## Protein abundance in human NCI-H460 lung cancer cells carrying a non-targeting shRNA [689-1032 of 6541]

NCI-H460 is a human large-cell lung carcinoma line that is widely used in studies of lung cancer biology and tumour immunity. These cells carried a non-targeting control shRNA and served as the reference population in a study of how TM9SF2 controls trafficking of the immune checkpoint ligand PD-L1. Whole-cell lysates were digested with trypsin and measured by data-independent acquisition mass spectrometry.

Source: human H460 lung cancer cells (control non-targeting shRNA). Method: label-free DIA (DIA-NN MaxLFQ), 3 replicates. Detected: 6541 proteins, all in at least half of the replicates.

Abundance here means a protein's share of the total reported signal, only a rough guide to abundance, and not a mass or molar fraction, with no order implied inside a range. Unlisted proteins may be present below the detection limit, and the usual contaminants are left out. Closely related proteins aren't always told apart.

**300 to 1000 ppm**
NAP1L4 Nucleosome assembly protein 1-like 4
SNRNP200 U5 small nuclear ribonucleoprotein 200 kDa helicase

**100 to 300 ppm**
ABCF2 ATP-binding cassette sub-family F member 2
ACADVL Very long-chain specific acyl-CoA dehydrogenase, mitochondrial
ACIN1 Apoptotic chromatin condensation inducer in the nucleus
ACSL3 Fatty acid CoA ligase Acsl3
ACY1 Aminoacylase-1
ADH5 Alcohol dehydrogenase class-3
AFG3L2 Mitochondrial inner membrane m-AAA protease component AFG3L2
AGPAT5 1-acyl-sn-glycerol-3-phosphate acyltransferase epsilon
AK3 GTP:AMP phosphotransferase AK3, mitochondrial
AK4 Adenylate kinase 4, mitochondrial
AKR1A1 Aldo-keto reductase family 1 member A1
ALDH1A2 Retinal dehydrogenase 2
ALDH2 Aldehyde dehydrogenase, mitochondrial
ALDH9A1 4-trimethylaminobutyraldehyde dehydrogenase
ALKBH5 RNA demethylase ALKBH5
ANXA11 Annexin A11
AP1B1 AP-1 complex subunit beta-1
AP2A1 AP-2 complex subunit alpha-1
AP2M1 AP-2 complex subunit mu
AP2S1 AP-2 complex subunit sigma
APIP Methylthioribulose-1-phosphate dehydratase
ARF4 ADP-ribosylation factor 4
ARPC2 Actin-related protein 2/3 complex subunit 2
ARPC3 Actin-related protein 2/3 complex subunit 3
ATOX1 Copper transport protein ATOX1
ATP2A2 Sarcoplasmic/endoplasmic reticulum calcium ATPase 2
ATP5F1E/ATP5F1EP2 ATP synthase F(1) complex subunit epsilon, mitochondrial
ATP5ME ATP synthase F(0) complex subunit e, mitochondrial
ATP6V1B2 V-type proton ATPase subunit B, brain isoform
ATP6V1C1 V-type proton ATPase subunit C 1
ATP6V1E1 V-type proton ATPase subunit E 1
BAG2 BAG family molecular chaperone regulator 2
BCAT1 Branched-chain-amino-acid aminotransferase, cytosolic
BCCIP BRCA2 and CDKN1A-interacting protein
BLMH Bleomycin hydrolase
BPNT1 3'(2'),5'-bisphosphate nucleotidase 1
BRIX1 Ribosome biogenesis protein BRX1 homolog
BTF3 Transcription factor BTF3
BYSL Bystin
CA1 Carbonic anhydrase 1
CALM1/CALM2/CALM3 Calmodulin-1
CAPN1 Calpain-1 catalytic subunit
CAPNS1 Calpain small subunit 1
CAPRIN1 Caprin-1
CAPZA2 F-actin-capping protein subunit alpha-2
CASP3 Caspase-3
CASP6 Caspase-6
CAST Calpastatin
CCAR1 Cell division cycle and apoptosis regulator protein 1
CDC5L Cell division cycle 5-like protein
CHCHD3 MICOS complex subunit MIC19
CHCHD4 Mitochondrial intermembrane space import and assembly protein 40
CHD4 Chromodomain-helicase-DNA-binding protein 4
CHORDC1 Cysteine and histidine-rich domain-containing protein 1
CHTOP Chromatin target of PRMT1 protein
CKAP5 Cytoskeleton-associated protein 5
CLTB Clathrin light chain B
CMAS N-acylneuraminate cytidylyltransferase
COL1A1 Collagen alpha-1(I) chain
COMT Catechol O-methyltransferase
COPA Coatomer subunit alpha
CORO1C Coronin-1C
COX6B1 Cytochrome c oxidase subunit 6B1
CPSF6 Cleavage and polyadenylation specificity factor subunit 6
CPSF7 Cleavage and polyadenylation specificity factor subunit 7
CSNK2B Casein kinase II subunit beta
CSTF3 Cleavage stimulation factor subunit 3
CT45A10/CT45A8/CT45A9/… Cancer/testis antigen family 45 member A10
CTH Cystathionine gamma-lyase
CTPS1 CTP synthase 1
CTSB Cathepsin B
CYB5R3 NADH-cytochrome b5 reductase 3
DAP3 Small ribosomal subunit protein mS29
DDX19A ATP-dependent RNA helicase DDX19A
DDX23 Probable ATP-dependent RNA helicase DDX23
DDX6 Probable ATP-dependent RNA helicase DDX6
DNAJA1 DnaJ homolog subfamily A member 1
DNASE2 Deoxyribonuclease-2-alpha
DNPH1 5-hydroxymethyl-dUMP N-hydrolase
DRAP1 Dr1-associated corepressor
DTYMK Thymidylate kinase
ECH1 Delta(3,5)-Delta(2,4)-dienoyl-CoA isomerase, mitochondrial
EDC4 Enhancer of mRNA-decapping protein 4
EDF1 Endothelial differentiation-related factor 1
EHD1 EH domain-containing protein 1
EIF1AX Eukaryotic translation initiation factor 1A, X-chromosomal
EIF2B3 Translation initiation factor eIF2B subunit gamma
EIF3CL/EIF3C Eukaryotic translation initiation factor 3 subunit C-like protein
EIF3G Eukaryotic translation initiation factor 3 subunit G
EIF3L Eukaryotic translation initiation factor 3 subunit L
EIF4E Eukaryotic translation initiation factor 4E
EIF5B Eukaryotic translation initiation factor 5B
ELAC2 Zinc phosphodiesterase ELAC protein 2
ELOB Elongin-B
EMC1 ER membrane protein complex subunit 1
ESYT1 Extended synaptotagmin-1
FAH Fumarylacetoacetase
FARSA Phenylalanine--tRNA ligase alpha subunit
FARSB Phenylalanine--tRNA ligase beta subunit
FDXR NADPH:adrenodoxin oxidoreductase, mitochondrial
FKBP8 Peptidyl-prolyl cis-trans isomerase FKBP8
FLYWCH1 FLYWCH-type zinc finger-containing protein 1
FN3K Fructosamine-3-kinase
FUBP3 Far upstream element-binding protein 3
FXR2 RNA-binding protein FXR2
G3BP1 Ras GTPase-activating protein-binding protein 1
G3BP2 Ras GTPase-activating protein-binding protein 2
GALK1 Galactokinase
GAPVD1 GTPase-activating protein and VPS9 domain-containing protein 1
GFPT1 Glutamine--fructose-6-phosphate aminotransferase [isomerizing] 1
GGCT Gamma-glutamylcyclotransferase
GLO1 Lactoylglutathione lyase
GLOD4 Glyoxalase domain-containing protein 4
GLUD1 Glutamate dehydrogenase 1, mitochondrial
GLUL Glutamine synthetase
GMPS GMP synthase [glutamine-hydrolyzing]
GNB2 Guanine nucleotide-binding protein G(I)/G(S)/G(T) subunit beta-2
GNL3 Guanine nucleotide-binding protein-like 3
GTPBP4 GTP-binding protein 4
HARS1 Histidine--tRNA ligase, cytoplasmic
HCFC1 Host cell factor 1
HEXB Beta-hexosaminidase subunit beta
HGH1 Protein HGH1 homolog
HM13 Signal peptide peptidase
HMGB3 High mobility group protein B3
HMGN1 Non-histone chromosomal protein HMG-14
HNRNPUL1 Heterogeneous nuclear ribonucleoprotein U-like protein 1
HP1BP3 Heterochromatin protein 1-binding protein 3
HSPBP1 Hsp70-binding protein 1
HUWE1 E3 ubiquitin-protein ligase HUWE1
IDH1 Isocitrate dehydrogenase [NADP] cytoplasmic
IDH3A Isocitrate dehydrogenase [NAD] subunit alpha, mitochondrial
IFITM3 Interferon-induced transmembrane protein 3
IMPA1 Inositol monophosphatase 1
IPO5 Importin-5
ISOC1 Isochorismatase domain-containing protein 1
JPT2 Jupiter microtubule associated homolog 2
KIF5B Kinesin-1 heavy chain
KPNA6 Importin subunit alpha-7
KTN1 Kinectin
LAMTOR1 Ragulator complex protein LAMTOR1
LARP1 La-related protein 1
LRRC47 Leucine-rich repeat-containing protein 47
LSM8 U6 snRNA-associated Sm-like protein LSm8
LYN Tyrosine-protein kinase Lyn
MACROD1 ADP-ribose glycohydrolase MACROD1
MAD2L1 Mitotic spindle assembly checkpoint protein MAD2A
MAPRE1 Microtubule-associated protein RP/EB family member 1
MCM5 DNA replication licensing factor MCM5
METAP1 Methionine aminopeptidase 1
MOB4 MOB-like protein phocein
MOV10 Helicase MOV-10
MPC2 Mitochondrial pyruvate carrier 2
MRPS22 Small ribosomal subunit protein mS22
MSH6 DNA mismatch repair protein Msh6
MT-ATP6 ATP synthase F(0) complex subunit a
MTA2 Metastasis-associated protein MTA2
MTHFD2 Bifunctional methylenetetrahydrofolate dehydrogenase/cyclohydrolase, mitochondrial
MTREX Exosome RNA helicase MTR4
MYH9 Myosin-9
NAA10 N-alpha-acetyltransferase 10
NADK NAD kinase
NBAS NBAS subunit of NRZ tethering complex
NDUFB10 NADH dehydrogenase [ubiquinone] 1 beta subcomplex subunit 10
NDUFB4 NADH dehydrogenase [ubiquinone] 1 beta subcomplex subunit 4
NDUFS8 NADH dehydrogenase [ubiquinone] iron-sulfur protein 8, mitochondrial
NDUFV1 NADH dehydrogenase [ubiquinone] flavoprotein 1, mitochondrial
NIPSNAP2 Protein NipSnap homolog 2
NMT1 Glycylpeptide N-tetradecanoyltransferase 1
NOC2L Nucleolar complex protein 2 homolog
NOP2 28S rRNA (cytosine(4447)-C(5))-methyltransferase
NPEPPS Puromycin-sensitive aminopeptidase
NSF Vesicle-fusing ATPase
NTPCR Cancer-related nucleoside-triphosphatase
NUDCD1 NudC domain-containing protein 1
NUDCD2 NudC domain-containing protein 2
NUP210 Nuclear pore membrane glycoprotein 210
NUP214 Nuclear pore complex protein Nup214
OCIAD1 OCIA domain-containing protein 1
OGDH 2-oxoglutarate dehydrogenase complex component E1
OXSR1 Serine/threonine-protein kinase OSR1
PAFAH1B1 Platelet-activating factor acetylhydrolase IB subunit beta
PAFAH1B3 Platelet-activating factor acetylhydrolase IB subunit alpha1
PAPSS1 Bifunctional 3'-phosphoadenosine 5'-phosphosulfate synthase 1
PDIA4 Protein disulfide-isomerase A4
PDLIM1 PDZ and LIM domain protein 1
PFAS Phosphoribosylformylglycinamidine synthase
PFDN1 Prefoldin subunit 1
PFDN4 Prefoldin subunit 4
PFDN6 Prefoldin subunit 6
PFKP ATP-dependent 6-phosphofructokinase, platelet type
PGLS 6-phosphogluconolactonase
PGM2 Phosphopentomutase
PGRMC1 Membrane-associated progesterone receptor component 1
PHF5A PHD finger-like domain-containing protein 5A
PIAS4 E3 SUMO-protein ligase PIAS4
PIN4 Peptidyl-prolyl cis-trans isomerase NIMA-interacting 4
PMPCA Mitochondrial-processing peptidase subunit alpha
PMPCB Mitochondrial-processing peptidase subunit beta
PNN Pinin
PNPT1 Polyribonucleotide nucleotidyltransferase 1, mitochondrial
POLR2F DNA-directed RNA polymerases I, II, and III subunit RPABC2
PPA2 Inorganic pyrophosphatase 2, mitochondrial
PPID Peptidyl-prolyl cis-trans isomerase D
PPIG Peptidyl-prolyl cis-trans isomerase G
PPM1G Protein phosphatase 1G
PPOX Protoporphyrinogen oxidase
PPP1CA Serine/threonine-protein phosphatase PP1-alpha catalytic subunit
PPP1CB Serine/threonine-protein phosphatase PP1-beta catalytic subunit
PQBP1 Polyglutamine-binding protein 1
PRDX3 Thioredoxin-dependent peroxide reductase, mitochondrial
PRDX4 Peroxiredoxin-4
PRKCB Protein kinase C beta type
PRMT5 Protein arginine N-methyltransferase 5
PRPF40A Pre-mRNA-processing factor 40 homolog A
PRPF8 Pre-mRNA-processing-splicing factor 8
PRPS1 Ribose-phosphate pyrophosphokinase 1
PRPSAP2 Phosphoribosyl pyrophosphate synthase-associated protein 2
PRRC2C Protein PRRC2C
PSIP1 PC4 and SFRS1-interacting protein
PSMA6 Proteasome subunit alpha type-6
PSMB1 Proteasome subunit beta type-1
PSMB4 Proteasome subunit beta type-4
PSMB5 Proteasome subunit beta type-5
PSMC2 26S proteasome regulatory subunit 7
PSMD2 26S proteasome non-ATPase regulatory subunit 2
PSPC1 Paraspeckle component 1
PTPA Serine/threonine-protein phosphatase 2A activator
PTPN1 Tyrosine-protein phosphatase non-receptor type 1
PUF60 Poly(U)-binding-splicing factor PUF60
PWP2 Periodic tryptophan protein 2 homolog
QARS1 Glutamine--tRNA ligase
QKI KH domain-containing RNA-binding protein QKI
RAB21 Ras-related protein Rab-21
RAB27A Ras-related protein Rab-27A
RAB5C Ras-related protein Rab-5C
RAD23A UV excision repair protein RAD23 homolog A
RALB Ras-related protein Ral-B
RANGAP1 Ran GTPase-activating protein 1
RAVER1 Ribonucleoprotein PTB-binding 1
RBM12 RNA-binding protein 12
RBM14 RNA-binding protein 14
RBM28 RNA-binding protein 28
RBM39 RNA-binding protein 39
RCL1 RNA 3'-terminal phosphate cyclase-like protein
REEP6 Receptor expression-enhancing protein 6
RNPEP Aminopeptidase B
RNPS1 RNA-binding protein with serine-rich domain 1
RO60 RNA-binding protein RO60
RPA2 Replication protein A 32 kDa subunit
RPL24 Large ribosomal subunit protein eL24
RPL36A Large ribosomal subunit protein eL42
RPL7L1 Ribosomal protein uL30-like
RPN1 Dolichyl-diphosphooligosaccharide--protein glycosyltransferase subunit 1
RPRD1B Regulation of nuclear pre-mRNA domain-containing protein 1B
RPS6KA3 Ribosomal protein S6 kinase alpha-3
RRM1 Ribonucleoside-diphosphate reductase large subunit
RRP12 RRP12-like protein
RRP1B Ribosomal RNA processing protein 1 homolog B
RRS1 Ribosome biogenesis regulatory protein homolog
RTN4 Reticulon-4
SACM1L Phosphatidylinositol-3-phosphatase SAC1
SAP18 Histone deacetylase complex subunit SAP18
SAR1A Small COPII coat GTPase SAR1A
SART3 Spliceosome associated factor 3, U4/U6 recycling protein
SEC13 Protein SEC13 homolog
SEC23B Protein transport protein Sec23B
SEC24C Protein transport protein Sec24C
SEC61B Protein transport protein Sec61 subunit beta
SEPTIN2 Septin-2
SEPTIN9 Septin-9
SERPINB6 Serpin B6
SF3A1 Splicing factor 3A subunit 1
SF3A2 Splicing factor 3A subunit 2
SF3A3 Splicing factor 3A subunit 3
SF3B1 Splicing factor 3B subunit 1
SGTA Small glutamine-rich tetratricopeptide repeat-containing protein alpha
SH3BGRL3 SH3 domain-binding glutamic acid-rich-like protein 3
SKP1 S-phase kinase-associated protein 1
SLC25A12 Electrogenic aspartate/glutamate antiporter SLC25A12, mitochondrial
SLC25A24 Mitochondrial adenyl nucleotide antiporter SLC25A24
SLC25A4 ADP/ATP translocase 1
SLC2A1 Solute carrier family 2, facilitated glucose transporter member 1
SNRNP40 U5 small nuclear ribonucleoprotein 40 kDa protein
SNRPC U1 small nuclear ribonucleoprotein C
SRI Sorcin
SRP68 Signal recognition particle subunit SRP68
SRP72 Signal recognition particle subunit SRP72
SSR1 Translocon-associated protein subunit alpha
ST13P4 Putative protein FAM10A4
STK26 Serine/threonine-protein kinase 26
STOML2 Stomatin-like protein 2, mitochondrial
STRAP Serine-threonine kinase receptor-associated protein
STRBP Spermatid perinuclear RNA-binding protein
STT3A Dolichyl-diphosphooligosaccharide--protein glycosyltransferase subunit STT3A
SUB1 Activated RNA polymerase II transcriptional coactivator p15
SULT1A1 Sulfotransferase 1A1
TAF15 TATA-binding protein-associated factor 2N
TBL3 Transducin beta-like protein 3
TCOF1 Treacle protein
TECR Very-long-chain enoyl-CoA reductase
TES Testin
TFG Protein TFG
THOC2 THO complex subunit 2
THOP1 Thimet oligopeptidase
THUMPD1 THUMP domain-containing protein 1
TIAL1 Nucleolysin TIAR
TIMM13 Mitochondrial import inner membrane translocase subunit Tim13
TIMM44 Mitochondrial import inner membrane translocase subunit TIM44
TLN1 Talin-1
TMED9 Transmembrane emp24 domain-containing protein 9
TOMM34 Mitochondrial import receptor subunit TOM34
TOMM70 Mitochondrial import receptor subunit TOM70
TPM1 Tropomyosin alpha-1 chain
TRA2A Transformer-2 protein homolog alpha
TRMT10C tRNA methyltransferase 10 homolog C
TRMT112 Multifunctional methyltransferase subunit TRM112-like protein
TRMT2A tRNA (uracil-5-)-methyltransferase homolog A
TSNAX Translin-associated protein X
TSPO Translocator protein
TSR1 Pre-rRNA-processing protein TSR1 homolog
TXNDC5 Thioredoxin domain-containing protein 5
TXNL1 Thioredoxin-like protein 1
TXNRD2 Thioredoxin reductase 2, mitochondrial
UBAC1 Ubiquitin-associated domain-containing protein 1
UBE2E3 Ubiquitin-conjugating enzyme E2 E3
UBQLN4 Ubiquilin-4
UCHL5 Ubiquitin carboxyl-terminal hydrolase isozyme L5
UGGT1 UDP-glucose:glycoprotein glucosyltransferase 1
UPF1 Regulator of nonsense transcripts 1
UQCRH Cytochrome b-c1 complex subunit 6, mitochondrial
URM1 Ubiquitin-related modifier 1
USP14 Ubiquitin carboxyl-terminal hydrolase 14
USP7 Ubiquitin carboxyl-terminal hydrolase 7
UTP4 U3 small nucleolar RNA-associated protein 4 homolog
VAMP8 Vesicle-associated membrane protein 8
VBP1 Prefoldin subunit 3
VCL Vinculin
VDAC3 Non-selective voltage-gated ion channel VDAC3
VPS25 Vacuolar protein-sorting-associated protein 25
WDR77 Methylosome protein WDR77
ZNRD2 Protein ZNRD2